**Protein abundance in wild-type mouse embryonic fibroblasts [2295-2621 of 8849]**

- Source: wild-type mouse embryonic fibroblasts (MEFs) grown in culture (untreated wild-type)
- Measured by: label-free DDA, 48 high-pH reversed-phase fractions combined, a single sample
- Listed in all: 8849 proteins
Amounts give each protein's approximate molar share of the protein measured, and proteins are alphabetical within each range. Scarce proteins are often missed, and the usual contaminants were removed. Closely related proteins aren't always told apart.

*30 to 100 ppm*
- Broad substrate specificity ATP-binding cassette transporter ABCG2 (Abcg2) [Q7TMS5]
- Phosphatidylserine lipase ABHD16A (Abhd16a) [Q9Z1Q2]
- BRISC complex subunit Abraxas 2 (Abraxas2) [Q3TCJ1]
- Acetyl-CoA carboxylase 1 (Acaca) [Q5SWU9]
- Actin, cytoplasmic 2 (Actg1) [P63260]
- Actin-related protein 10 (Actr10) [Q9QZB7]
- Adhesion G protein-coupled receptor E5 (Adgre5) [Q9Z0M6]
- Proteasomal ubiquitin receptor ADRM1 (Adrm1) [Q9JKV1]
- Protein argonaute-2 (Ago2) [Q8CJG0]
- 1-acyl-sn-glycerol-3-phosphate acyltransferase gamma (Agpat3) [Q9D517]
- 1-acyl-sn-glycerol-3-phosphate acyltransferase delta (Agpat4) [Q8K4X7]
- Delta-aminolevulinic acid dehydratase (Alad) [P10518]
- Arachidonate 5-lipoxygenase-activating protein (Alox5ap) [P30355]
- AMP deaminase 2 (Ampd2) [Q9DBT5]
- Anaphase-promoting complex subunit 7 (Anapc7) [Q9WVM3]
- Rabankyrin-5 (Ankfy1) [Q810B6]
- Ankyrin repeat domain-containing protein 46 (Ankrd46) [Q8BTZ5]
- Arginine and glutamate-rich protein 1 (Arglu1) [Q3UL36]
- ADP-ribosylation factor-like protein 6 (Arl6) [O88848]
- Armadillo repeat-containing protein 10 (Armc10) [Q9D0L7]
- Renin receptor (Atp6ap2) [Q9CYN9]
- Beta-1,4-galactosyltransferase 1 (B4galt1) [P15535]
- Beta-1,4-galactosyltransferase 5 (B4galt5) [Q9JMK0]
- Myc box-dependent-interacting protein 1 (Bin1) [O08539]
- Ribosome biogenesis protein BOP1 (Bop1) [P97452]
- Serine hydrolase BPHL (Bphl) [Q8R164]
- Carbonic anhydrase 13 (Ca13) [Q9D6N1]
- Cell division cycle and apoptosis regulator protein 1 (Ccar1) [Q8CH18]
- Cell cycle and apoptosis regulator protein 2 (Ccar2) [Q8VDP4]
- Coiled-coil domain-containing protein 134 (Ccdc134) [Q8C7V8]
- Coiled-coil domain-containing protein 22 (Ccdc22) [Q9JIG7]
- Coiled-coil domain-containing protein 80 (Ccdc80) [Q8R2G6]
- CD151 antigen (Cd151) [O35566]
- Serine/threonine-protein kinase MRCK beta (Cdc42bpb) [Q7TT50]
- CDK5 regulatory subunit-associated protein 3 (Cdk5rap3) [Q99LM2]
- Phosphatidate cytidylyltransferase 2 (Cds2) [Q99L43]
- Ceramide synthase 5 (Cers5) [Q9D6K9]
- Craniofacial development protein 1 (Cfdp1) [O88271]
- Charged multivesicular body protein 2b (Chmp2b) [Q8BJF9]
- Carbohydrate sulfotransferase 14 (Chst14) [Q80V53]
- Anamorsin (Ciapin1) [Q8WTY4]
- C-type lectin domain family 11 member A (Clec11a) [O88200]
- Bis(monoacylglycero)phosphate synthase CLN5 (Cln5) [Q3UMW8]
- Lipid scramblase CLPTM1L (Clptm1l) [Q8BXA5]
- CCR4-NOT transcription complex subunit 1 (Cnot1) [Q6ZQ08]
- CB1 cannabinoid receptor-interacting protein 1 (Cnrip1) [Q5M8N0]
- COMM domain-containing protein 10 (Commd10) [Q8JZY2]
- COMM domain-containing protein 3 (Commd3) [Q63829]
- COMM domain-containing protein 4 (Commd4) [Q9CQ02]
- Cytochrome c oxidase copper chaperone (Cox17) [P56394]
- Oxygen-dependent coproporphyrinogen-III oxidase, mitochondrial (Cpox) [P36552]
- Cleavage and polyadenylation specificity factor subunit 3 (Cpsf3) [Q9QXK7]
- Cleavage and polyadenylation specificity factor subunit 7 (Cpsf7) [Q8BTV2]
- Cyclic AMP-responsive element-binding protein 1 (Creb1) [Q01147]
- Quinone oxidoreductase (Cryz) [P47199]
- Cysteine sulfinic acid decarboxylase (Csad) [Q9DBE0]
- Cleavage stimulation factor subunit 2 (Cstf2) [Q8BIQ5]
- Cullin-4B (Cul4b) [A2A432]
- Cullin-5 (Cul5) [Q9D5V5]
- Spliceosome-associated protein CWC15 homolog (Cwc15) [Q9JHS9]
- m7GpppX diphosphatase (Dcps) [Q9DAR7]
- Putative hydrolase DDAH2 (Ddah2) [Q99LD8]
- Protein DDI1 homolog 2 (Ddi2) [A2ADY9]
- Probable ATP-dependent RNA helicase DDX46 (Ddx46) [Q569Z5]
- DENN domain-containing protein 10 (Dennd10) [Q9D8N2]
- Derlin-1 (Derl1) [Q99J56]
- D-glutamate cyclase, mitochondrial (Dglucy) [Q8BH86]
- Divergent protein kinase domain 2A (Dipk2a) [Q3USZ8]
- Exosome complex exonuclease RRP44 (Dis3) [Q9CSH3]
- Protein delta homolog 1 (Dlk1) [Q09163]
- DnaJ homolog subfamily C member 2 (Dnajc2) [P54103]
- DnaJ homolog subfamily C member 25 (Dnajc25) [A2ALW5]
- Dedicator of cytokinesis protein 7 (Dock7) [Q8R1A4]
- Docking protein 1 (Dok1) [P97465]
- tRNA-uridine aminocarboxypropyltransferase 2 (Dtwd2) [Q9D0U1]
- Enoyl-CoA hydratase domain-containing protein 2, mitochondrial (Echdc2) [Q3TLP5]
- EGF-containing fibulin-like extracellular matrix protein 1 (Efemp1) [Q8BPB5]
- Probable RNA-binding protein EIF1AD (Eif1ad) [Q3THJ3]
- Translation initiation factor eIF2B subunit beta (Eif2b2) [Q99LD9]
- Translation initiation factor eIF2B subunit epsilon (Eif2b5) [Q8CHW4]
- Echinoderm microtubule-associated protein-like 2 (Eml2) [Q7TNG5]
- Epidermal growth factor receptor substrate 15-like 1 (Eps15l1) [Q60902]
- GTPase Era, mitochondrial (Eral1) [Q9CZU4]
- Endoplasmic reticulum-Golgi intermediate compartment protein 2 (Ergic2) [Q9CR89]
- Electron transfer flavoprotein regulatory factor 1 (Etfrf1) [Q91V16]
- Exocyst complex component 3 (Exoc3) [Q6KAR6]
- Exocyst complex component 7 (Exoc7) [O35250]
- Exosome complex component RRP40 (Exosc3) [Q7TQK4]
- Exosome complex component MTR3 (Exosc6) [Q8BTW3]
- Exosome complex exonuclease RRP42 (Exosc7) [Q9D0M0]
- IgG receptor FcRn large subunit p51 (Fcgrt) [Q61559]
- Protein farnesyltransferase subunit beta (Fntb) [Q8K2I1]
- FERM domain-containing protein 8 (Frmd8) [Q3UFK8]
- Follistatin (Fst) [P47931]
- pre-rRNA 2'-O-ribose RNA methyltransferase FTSJ3 (Ftsj3) [Q9DBE9]
- FUN14 domain-containing protein 2 (Fundc2) [Q9D6K8]
- Glutaryl-CoA dehydrogenase, mitochondrial (Gcdh) [Q60759]
- Golgi to ER traffic protein 4 homolog (Get4) [Q9D1H7]
- Growth hormone-inducible transmembrane protein (Ghitm) [Q91VC9]
- Glucose-induced degradation protein 8 homolog (Gid8) [Q9D7M1]
- PDZ domain-containing protein GIPC1 (Gipc1) [Q9Z0G0]
- GDP-mannose 4,6 dehydratase (Gmds) [Q8K0C9]
- Bifunctional UDP-N-acetylglucosamine 2-epimerase/N-acetylmannosamine kinase (Gne) [Q91WG8]
- Guanine nucleotide-binding protein-like 3 (Gnl3) [Q8CI11]
- Golgi phosphoprotein 3 (Golph3) [Q9CRA5]
- Golgi-associated PDZ and coiled-coil motif-containing protein (Gopc) [Q8BH60]
- Gasdermin-D (Gsdmd) [Q9D8T2]
- Glycogen synthase kinase-3 alpha (Gsk3a) [Q2NL51]
- Maleylacetoacetate isomerase (Gstz1) [Q9WVL0]
- Transcription initiation factor IIB (Gtf2b) [P62915]
- General transcription factor IIF subunit 2 (Gtf2f2) [Q8R0A0]
- Guanylate kinase (Guk1) [Q64520]
- Histone H1.0 (H1-0) [P10922]
- Hydroxyacylglutathione hydrolase, mitochondrial (Hagh) [Q99KB8]
- Probable E3 ubiquitin-protein ligase HERC4 (Herc4) [Q6PAV2]
- Heparan-alpha-glucosaminide N-acetyltransferase (Hgsnat) [Q3UDW8]
- Adenosine 5'-monophosphoramidase HINT2 (Hint2) [Q9D0S9]
- Heat shock 70 kDa protein 14 (Hspa14) [Q99M31]
- Integrin-linked kinase-associated serine/threonine phosphatase 2C (Ilkap) [Q8R0F6]
- Ras GTPase-activating-like protein IQGAP2 (Iqgap2) [Q3UQ44]
- Isochorismatase domain-containing protein 2A (Isoc2a) [P85094]
- Inositol-3-phosphate synthase 1 (Isyna1) [Q9JHU9]
- Integrin alpha-6 (Itga6) [Q61739]
- Keratinocyte-associated transmembrane protein 2 (Kct2) [Q8K201]
- BTB/POZ domain-containing protein KCTD9 (Kctd9) [Q80UN1]
- Kinectin (Ktn1) [Q61595]
- Laminin subunit beta-2 (Lamb2) [Q61292]
- La-related protein 1 (Larp1) [Q6ZQ58]
- LEM domain-containing protein 2 (Lemd2) [Q6DVA0]
- Lethal(2) giant larvae protein homolog 1 (Llgl1) [Q80Y17]
- Endoplasmic reticulum junction formation protein lunapark (Lnpk) [Q7TQ95]
- Protein LSM12 (Lsm12) [Q9D0R8]
- Cell growth-regulating nucleolar protein (Lyar) [Q08288]
- Microtubule-associated protein 1S (Map1s) [Q8C052]
- Mitogen-activated protein kinase kinase kinase kinase 5 (Map4k5) [Q8BPM2]
- E3 ubiquitin-protein ligase MARCHF5 (Marchf5) [Q3KNM2]
- Methyl-CpG-binding domain protein 3 (Mbd3) [Q9Z2D8]
- Mini-chromosome maintenance complex-binding protein (Mcmbp) [Q8R3C0]
- Calcium uniporter regulatory subunit MCUb, mitochondrial (Mcub) [Q810S1]
- Mitochondrial fission factor (Mff) [Q6PCP5]
- Major facilitator superfamily domain-containing protein 10 (Mfsd10) [Q9D2V8]
- Alpha-1,6-mannosyl-glycoprotein 2-beta-N-acetylglucosaminyltransferase (Mgat2) [Q921V5]
- [F-actin]-monooxygenase MICAL1 (Mical1) [Q8VDP3]
- 72 kDa type IV collagenase (Mmp2) [P33434]
- Methylthioribose-1-phosphate isomerase (Mri1) [Q9CQT1]
- Large ribosomal subunit protein uL11m (Mrpl11) [Q9CQF0]
- Large ribosomal subunit protein uL14m (Mrpl14) [Q9D1I6]
- Large ribosomal subunit protein uL15m (Mrpl15) [Q9CPR5]
- Large ribosomal subunit protein uL24m (Mrpl24) [Q9CQ06]
- Large ribosomal subunit protein bL27m (Mrpl27) [Q99N92]
- Large ribosomal subunit protein bL28m (Mrpl28) [Q9D1B9]
- Large ribosomal subunit protein mL53 (Mrpl53) [Q9D1H8]
- Small ribosomal subunit protein uS10m (Mrps10) [Q80ZK0]
- Small ribosomal subunit protein mS22 (Mrps22) [Q9CXW2]
- Small ribosomal subunit protein uS3m (Mrps24) [Q9CQV5]
- Small ribosomal subunit protein mS33 (Mrps33) [Q9D2R8]
- Small ribosomal subunit protein uS7m (Mrps7) [Q80X85]
- Exosome RNA helicase MTR4 (Mtrex) [Q9CZU3]
- Matrix-remodeling-associated protein 7 (Mxra7) [Q9CZH7]
- NGFI-A-binding protein 2 (Nab2) [Q61127]
- Nuclear receptor coactivator 5 (Ncoa5) [Q91W39]
- Nicastrin (Ncstn) [P57716]
- NADH dehydrogenase [ubiquinone] 1 alpha subcomplex assembly factor 4 (Ndufaf4) [Q9D1H6]
- Adaptin ear-binding coat-associated protein 2 (Necap2) [Q9D1J1]
- Nuclear factor 1 X-type (Nfix) [P70257]
- Cysteine desulfurase (Nfs1) [Q9Z1J3]
- Nuclear transcription factor Y subunit alpha (Nfya) [P23708]
- NHL repeat-containing protein 3 (Nhlrc3) [Q8CCH2]
- H/ACA ribonucleoprotein complex subunit 2 (Nhp2) [Q9CRB2]
- Protein NipSnap homolog 1 (Nipsnap1) [O55125]
- Nischarin (Nisch) [Q80TM9]
- RNA-binding protein NOB1 (Nob1) [Q8BW10]
- Polynucleotide 5'-hydroxyl-kinase NOL9 (Nol9) [Q3TZX8]
- Nucleolar protein 16 (Nop16) [Q9CPT5]
- Nuclear protein localization protein 4 homolog (Nploc4) [P60670]
- Death domain-containing membrane protein NRADD (Nradd) [Q8CJ26]
- 7-methylguanosine phosphate-specific 5'-nucleotidase (Nt5c3b) [Q3UFY7]
- 5'-nucleotidase domain-containing protein 3 (Nt5dc3) [Q3UHB1]
- Cancer-related nucleoside-triphosphatase homolog (Ntpcr) [Q9CQA9]
- Cytosolic Fe-S cluster assembly factor NUBP2 (Nubp2) [Q9R061]
- Acyl-coenzyme A diphosphatase NUDT19 (Nudt19) [P11930]
- ADP-ribose pyrophosphatase, mitochondrial (Nudt9) [Q8BVU5]
- FMR1-interacting protein NUFIP2 (Nufip2) [Q5F2E7]
- Nuclear pore complex protein Nup160 (Nup160) [Q9Z0W3]
- Nucleoporin p58/p45 (Nup58) [Q8R332]
- Nuclear RNA export factor 1 (Nxf1) [Q99JX7]
- Nucleoredoxin (Nxn) [P97346]
- Oxysterol-binding protein 1 (Osbp) [Q3B7Z2]
- Protein PALS2 (Pals2) [Q9JLB0]
- Pterin-4-alpha-carbinolamine dehydratase 2 (Pcbd2) [Q9CZL5]
- Choline-phosphate cytidylyltransferase A (Pcyt1a) [P49586]
- Protein RRP5 homolog (Pdcd11) [Q6NS46]
- Programmed cell death protein 4 (Pdcd4) [Q61823]
- Pyruvate dehydrogenase protein X component, mitochondrial (Pdhx) [Q8BKZ9]
- [Pyruvate dehydrogenase [acetyl-transferring]]-phosphatase 1, mitochondrial (Pdp1) [Q3UV70]
- Pyridoxal kinase (Pdxk) [Q8K183]
- Pescadillo homolog (Pes1) [Q9EQ61]
- Pleckstrin homology-like domain family B member 2 (Phldb2) [Q8K1N2]
- GPI-anchor transamidase (Pigk) [Q9CXY9]
- Phosphatidylinositol 4-phosphate 5-kinase type-1 alpha (Pip5k1a) [P70182]
- Pleckstrin (Plek) [Q9JHK5]
- Pleckstrin homology domain-containing family F member 1 (Plekhf1) [Q3TB82]
- Perilipin-2 (Plin2) [P43883]
- Pleiotropic regulator 1 (Plrg1) [Q922V4]
- Protein PML (Pml) [Q60953]
- Protein O-glucosyltransferase 2 (Poglut2) [Q9JHP7]
- DNA-directed RNA polymerase II subunit RPB3 (Polr2c) [P97760]
- Inorganic pyrophosphatase 2, mitochondrial (Ppa2) [Q91VM9]
- Peroxisome proliferator-activated receptor delta (Ppard) [P35396]
- Peptidyl-prolyl cis-trans isomerase F, mitochondrial (Ppif) [Q99KR7]
- Protein phosphatase 1F (Ppm1f) [Q8CGA0]
- Protoporphyrinogen oxidase (Ppox) [P51175]
- Protein phosphatase 1 regulatory subunit 14B (Ppp1r14b) [Q62084]
- Serine/threonine-protein phosphatase 2A 65 kDa regulatory subunit A beta isoform (Ppp2r1b) [Q7TNP2]
- U4/U6 small nuclear ribonucleoprotein Prp3 (Prpf3) [Q922U1]
- U4/U6 small nuclear ribonucleoprotein Prp31 (Prpf31) [Q8CCF0]
- Pre-mRNA-splicing factor 38A (Prpf38a) [Q4FK66]
- Phosphoribosyl pyrophosphate synthase-associated protein 1 (Prpsap1) [Q9D0M1]
- Prostaglandin F2 receptor negative regulator (Ptgfrn) [Q9WV91]
- Receptor-type tyrosine-protein phosphatase alpha (Ptpra) [P18052]
- Periodic tryptophan protein 1 homolog (Pwp1) [Q99LL5]
- Paxillin (Pxn) [Q8VI36]
- Partner of Y14 and mago (Pym1) [Q8CHP5]
- Rab11 family-interacting protein 5 (Rab11fip5) [Q8R361]
- Ras-related protein Rab-35 (Rab35) [Q6PHN9]
- Rab3 GTPase-activating protein catalytic subunit (Rab3gap1) [Q80UJ7]
- Ras-related protein Rab-4A (Rab4a) [P56371]
- Rab GTPase-activating protein 1 (Rabgap1) [A2AWA9]
- Guanine nucleotide exchange factor MSS4 (Rabif) [Q91X96]
- UV excision repair protein RAD23 homolog A (Rad23a) [P54726]
- E3 SUMO-protein ligase RanBP2 (Ranbp2) [Q9ERU9]
- Ran-binding protein 3 (Ranbp3) [Q9CT10]
- Ribonucleoprotein PTB-binding 1 (Raver1) [Q9CW46]
- Retinol-binding protein 1 (Rbp1) [Q00915]
- Recombining binding protein suppressor of hairless (Rbpj) [P31266]
- RNA-binding protein with multiple splicing 2 (Rbpms2) [Q8VC52]
- Replication factor C subunit 2 (Rfc2) [Q9WUK4]
- Regucalcin (Rgn) [Q64374]
- E3 ubiquitin-protein ligase RNF126 (Rnf126) [Q91YL2]
- Ribosomal protein S6 kinase beta-1 (Rps6kb1) [Q8BSK8]
- RWD domain-containing protein 1 (Rwdd1) [Q9CQK7]
- Scaffold attachment factor B1 (Safb) [D3YXK2]
- Saccharopine dehydrogenase-like oxidoreductase (Sccpdh) [Q8R127]
- Protein sel-1 homolog 1 (Sel1l) [Q9Z2G6]
- Splicing factor 3B subunit 4 (Sf3b4) [Q8QZY9]
- Splicing factor 3B subunit 5 (Sf3b5) [Q923D4]
- Beta-sarcoglycan (Sgcb) [P82349]
- SH3 domain-containing kinase-binding protein 1 (Sh3kbp1) [Q8R550]
- Nucleotide exchange factor SIL1 (Sil1) [Q9EPK6]
- Mitochondrial ornithine transporter 1 (Slc25a15) [Q9WVD5]
- Solute carrier family 41 member 3 (Slc41a3) [Q921R8]
- Slit homolog 2 protein (Slit2) [Q9R1B9]
- STE20-like serine/threonine-protein kinase (Slk) [O54988]
- Sarcolemmal membrane-associated protein (Slmap) [Q3URD3]
- Mothers against decapentaplegic homolog 2 (Smad2) [Q62432]
- Mothers against decapentaplegic homolog 5 (Smad5) [P97454]
- SWI/SNF-related matrix-associated actin-dependent regulator of chromatin subfamily A member 4 (Smarca4) [Q3TKT4]
- SWI/SNF-related matrix-associated actin-dependent regulator of chromatin subfamily B member 1 (Smarcb1) [Q9Z0H3]
- Structural maintenance of chromosomes protein 4 (Smc4) [Q8CG47]
- Sphingomyelin phosphodiesterase 2 (Smpd2) [O70572]
- Spermine synthase (Sms) [P97355]
- E3 ubiquitin-protein ligase SMURF1 (Smurf1) [Q9CUN6]
- C-Jun-amino-terminal kinase-interacting protein 4 (Spag9) [Q58A65]
- Serine palmitoyltransferase 1 (Sptlc1) [O35704]
- SRSF protein kinase 1 (Srpk1) [O70551]
- Serine/arginine-rich splicing factor 4 (Srsf4) [Q8VE97]
- Signal transducing adapter molecule 2 (Stam2) [O88811]
- Signal transducer and activator of transcription 1 (Stat1) [P42225]
- Stromal interaction molecule 1 (Stim1) [P70302]
- Syntaxin-5 (Stx5) [Q8K1E0]
- Synapse-associated protein 1 (Syap1) [Q9D5V6]
- Nesprin-3 (Syne3) [Q4FZC9]
- Translational activator of cytochrome c oxidase 1 (Taco1) [Q8K0Z7]
- Phosphatidate cytidylyltransferase, mitochondrial (Tamm41) [Q3TUH1]
- Antigen peptide transporter 2 (Tap2) [P36371]
- TBC1 domain family member 15 (Tbc1d15) [Q9CXF4]
- Transducin beta-like protein 3 (Tbl3) [Q8C4J7]
- FAST kinase domain-containing protein 4 (Tbrg4) [Q91YM4]
- Testin (Tes) [P47226]
- Transforming growth factor beta-3 proprotein (Tgfb3) [P17125]
- Protein-glutamine gamma-glutamyltransferase 2 (Tgm2) [P21981]
- THUMP domain-containing protein 1 (Thumpd1) [Q99J36]
- Mitochondrial import inner membrane translocase subunit Tim9 (Timm9) [Q9WV98]
- Talin-2 (Tln2) [Q71LX4]
- Transmembrane protein 160 (Tmem160) [Q9D938]
- Transmembrane protein 65 (Tmem65) [Q4VAE3]
- Thioredoxin-related transmembrane protein 2 (Tmx2) [Q9D710]
- DNA topoisomerase 2-alpha (Top2a) [Q01320]
- E3 ubiquitin-protein ligase Topors (Topors) [Q80Z37]
- Trophoblast glycoprotein (Tpbg) [Q9Z0L0]
- Trafficking protein particle complex subunit 1 (Trappc1) [Q5NCF2]
- Trafficking protein particle complex subunit 4 (Trappc4) [Q9ES56]
- Tripartite motif-containing protein 16 (Trim16) [Q99PP9]
- E3 ubiquitin-protein ligase TRIM47 (Trim47) [Q8C0E3]
- TRIO and F-actin-binding protein (Triobp) [Q99KW3]
- Pachytene checkpoint protein 2 homolog (Trip13) [Q3UA06]
- tRNA methyltransferase 10 homolog C (Trmt10c) [Q3UFY8]
- Multifunctional methyltransferase subunit TRM112-like protein (Trmt112) [Q9DCG9]
- Tsukushi (Tsku) [Q8CBR6]
- Translin-associated protein X (Tsnax) [Q9QZE7]
- Pre-rRNA-processing protein TSR1 homolog (Tsr1) [Q5SWD9]
- Tetratricopeptide repeat protein 1 (Ttc1) [Q91Z38]
- Twinfilin-2 (Twf2) [Q9Z0P5]
- Alpha-taxilin (Txlna) [Q6PAM1]
- Ubiquitin-like modifier-activating enzyme 5 (Uba5) [Q8VE47]
- Ubiquitin-conjugating enzyme E2 D1 (Ube2d1) [P61080]
- Ubiquitin-protein ligase E3A (Ube3a) [O08759]
- Ubiquitin-like domain-containing CTD phosphatase 1 (Ublcp1) [Q8BGR9]
- UBX domain-containing protein 4 (Ubxn4) [Q8VCH8]
- E3 UFM1-protein ligase 1 (Ufl1) [Q8CCJ3]
- Ubiquinol-cytochrome c reductase complex assembly factor 2 (Uqcc2) [Q9CQY6]
- Uroporphyrinogen decarboxylase (Urod) [P70697]
- Ubiquitin carboxyl-terminal hydrolase 15 (Usp15) [Q8R5H1]
- Ubiquitin carboxyl-terminal hydrolase 4 (Usp4) [P35123]
- UDP-glucuronic acid decarboxylase 1 (Uxs1) [Q91XL3]
- Vesicle-associated membrane protein 4 (Vamp4) [O70480]
- Vasorin (Vasn) [Q9CZT5]
- VPS35 endosomal protein-sorting factor-like (Vps35l) [Q8BWQ6]
- Vacuolar protein-sorting-associated protein 36 (Vps36) [Q91XD6]
- WW domain-binding protein 2 (Wbp2) [P97765]
- WD repeat-containing protein 26 (Wdr26) [Q8C6G8]
- WD repeat-containing protein 5 (Wdr5) [P61965]
- Exportin-T (Xpot) [Q9CRT8]
- Xyloside xylosyltransferase 1 (Xxylt1) [Q3U4G3]
- Zinc finger protein-like 1 (Zfpl1) [Q9DB43]
- Zinc finger Ran-binding domain-containing protein 2 (Zranb2) [Q9R020]
- Centromere/kinetochore protein zw10 homolog (Zw10) [O54692]